## ATP2B4 – Plasma membrane calcium-transporting ATPase 4 in Bos taurus

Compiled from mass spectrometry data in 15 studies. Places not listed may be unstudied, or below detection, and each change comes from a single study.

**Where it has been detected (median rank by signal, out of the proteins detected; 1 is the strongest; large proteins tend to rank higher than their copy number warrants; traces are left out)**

  arcuate nucleus | #110 of 4300 (1 study)
  cerebral cortex | #110 of 1200 (1 study)
  testis | #1000 of 4400 (1 study)
  granulosa cells | #1000 of 4100 (1 study)
  myoblasts | #1400 of 4800 (1 study)
  sperm | #980 of 2000 (2 studies, 950 to 1000)
  endometrial epithelial cells | #980 of 1700 (1 study)
  anterior pituitary | #2100 of 3800 (1 study)
  MDBK cells | #2000 of 3100 (1 study)
  MDBK cells (Bos taurus with Caprine alphaherpesvirus 1) | #2100 of 3100 (1 study)

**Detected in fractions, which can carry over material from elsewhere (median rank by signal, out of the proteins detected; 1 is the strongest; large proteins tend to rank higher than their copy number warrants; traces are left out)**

  rod outer segments, membranes | #240 of 2900 (1 study)
  BL20 cells, extracellular vesicles (Bos taurus with Theileria annulata) | #220 of 810 (1 study)
  heart, mitochondria | #500 of 3500 (1 study)
  seminal plasma, extracellular vesicles | #470 of 1800 (1 study)
  oviduct, decellularized extracellular matrix | #740 of 2500 (1 study)

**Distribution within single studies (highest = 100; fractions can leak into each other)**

  oviduct decellularized extracellular matrix 100, ovarian medulla decellularized extracellular matrix 54, ovarian cortex decellularized extracellular matrix 47, endometrium decellularized extracellular matrix 39

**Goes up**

  primary bovine myoblast lines derived from skeletal muscle and expanded in culture | conventional differentiation medium vs undifferentiated myoblasts in myoblast medium | 1.4x (n=2)

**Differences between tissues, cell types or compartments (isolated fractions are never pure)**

  Bos taurus decellularized extracellular matrix | endometrium vs oviduct | 2.2x lower (n=10)